Homo sapiens FBLN7 (Fibulin-7) [Q53RD9]

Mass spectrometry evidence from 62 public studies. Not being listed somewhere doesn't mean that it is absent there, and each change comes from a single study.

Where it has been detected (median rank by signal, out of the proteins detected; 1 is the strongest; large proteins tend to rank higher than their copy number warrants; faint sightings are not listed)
- lens capsule; rank 71 of 680 (2 studies, 59 to 83)
- NP/inner annulus fibrosus; rank 220 of 990 (1 study)
- inner annulus fibrosus; rank 230 of 970 (1 study)
- nucleus pulposus; rank 230 of 830 (1 study)
- outer annulus fibrosus; rank 320 of 1500 (1 study)
- urine; rank 430 of 1700 (8 studies, middle half 370 to 550)
- articular cartilage; rank 350 of 630 (3 studies, 180 to 800)
- amniotic fluid; rank 630 of 1700 (2 studies, 510 to 750)
- anterior lens capsule; rank 1200 of 5500 (1 study)
- cerebrospinal fluid; rank 610 of 1200 (8 studies, middle half 580 to 610)
- aortic valve; rank 1100 of 3800 (1 study)
- breast; rank 1300 of 4600 (2 studies, 820 to 1800)
- melanoma; rank 1800 of 7300 (1 study)
- midbrain organoids; rank 2200 of 6300 (1 study)
- pancreatic islets; rank 2700 of 6900 (1 study)
- pancreatic β-like cell spheroids; rank 1600 of 2400 (1 study)
- mitral valve; rank 1800 of 3000 (1 study)
- thoracic aorta; rank 3000 of 6800 (1 study)
- skin; rank 2200 of 3700 (3 studies, 660 to 2800)
- carotid atherosclerotic plaque; rank 2400 of 4400 (1 study)
- kidney tubulointerstitium; rank 3100 of 6800 (1 study)
- subcutaneous adipose tissue; rank 2700 of 4800 (2 studies, 2600 to 2700)
- oral squamous cell carcinoma; rank 2800 of 4600 (1 study)
- hESC-derived organoids; rank 4500 of 7200 (1 study)
- iPSC-derived cardiomyocytes; rank 7500 of 11000 (1 study)

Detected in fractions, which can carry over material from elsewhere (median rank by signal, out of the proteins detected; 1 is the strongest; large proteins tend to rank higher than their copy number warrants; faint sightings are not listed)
- breast fibroblasts, extracellular vesicles; rank 180 of 1100 (1 study)
- palmar fascia, decellularized extracellular matrix; rank 110 of 430 (1 study)
- urine, extracellular vesicles; rank 460 of 2800 (2 studies, 250 to 670)
- cerebrospinal fluid, extracellular vesicles; rank 320 of 1300 (1 study)
- cerebral cortex, microvessels; rank 760 of 6100 (1 study)
- ASC52telo cells, extracellular vesicles; rank 880 of 3700 (1 study)
- angular gyrus, sarkosyl-insoluble fraction; rank 2100 of 7500 (1 study)

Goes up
- embryoid body differentiation vs undifferentiated stem cells [embryoid bodies differentiated from human H9 embryonic stem cells vs human H9 embryonic stem cells]: 1.5-fold (n=3)
- JC polyomavirus infection (day 21) vs mock infection [small extracellular vesicles from the supernatant of human iPSC-derived astrocytes]: 2.1-fold (n=4)
- recipients 4 weeks after transplantation vs donors before transplantation [urine of people in living kidney transplantation]: 2.3-fold (n=23)
- recipients 1 year after transplantation vs donors before transplantation [urine of people in living kidney transplantation]: 2.3-fold (n=4)

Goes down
- term vs second trimester gestation [extracellular vesicles isolated from human amniotic fluid]: 2-fold (n=6)
- triple-negative breast tumor vs matched adjacent non-tumor tissue [surgically resected breast tissue from patients with triple-negative breast cancer]: 6-fold (n=9)
- development group (neonates and infants) vs children and adults [brain microvessels isolated from post-mortem human cortex]: 39-fold (n=10)
- iPSC 201B7 vs parental dermal fibroblasts [human induced pluripotent stem cells 201B7 vs human dermal fibroblasts HDF1388 in culture]: quantified only in Fibroblasts (n=3)
- TGF-β1 (48 h) vs untreated [culture medium of human kidney PDGFRβ+ mesenchymal cells]: 1.5-fold (n=3)
- TGF-β1 (72 h) vs untreated [culture medium of human kidney PDGFRβ+ mesenchymal cells]: 1.4-fold (n=3)
- TGF-β1 (96 h) vs untreated [culture medium of human kidney PDGFRβ+ mesenchymal cells]: 1.5-fold (n=3)
- TGF-β1 vs untreated [human LX-2 hepatic stellate cell line lysates]: quantified only in Control (n=6)
- TGF-β1 vs untreated [conditioned medium of human LX-2 hepatic stellate cell line]: 1.8-fold (n=4)
- CKD stage 3 vs healthy controls [urine of adult people]: 4-fold (n=6)
- CKD stage 5 vs healthy controls [urine of adult people]: 4.3-fold (n=6)

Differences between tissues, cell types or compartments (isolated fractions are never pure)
- isolated cerebral vessels vs bulk cortical tissue [cortical brain tissue of healthy adult humans]: 20-fold higher (n=4)
- extracellular vesicles vs input CSF [Homo sapiens cerebrospinal fluid]: 4.7-fold higher (n=2, technical repeats)
- HepG2 cells vs PH5CH hepatocytes [Homo sapiens]: quantified only in PH5CH (n=3)
- HLE cells vs PH5CH hepatocytes [Homo sapiens]: quantified only in PH5CH (n=3)
- MoVes vs small EVs [extracellular vesicles from human MDA-MB-231 breast cancer cells]: quantified only in sEVs (n=3)
- subacromial bursa vs supraspinatus tendon [Homo sapiens]: 2.7-fold lower (n=7)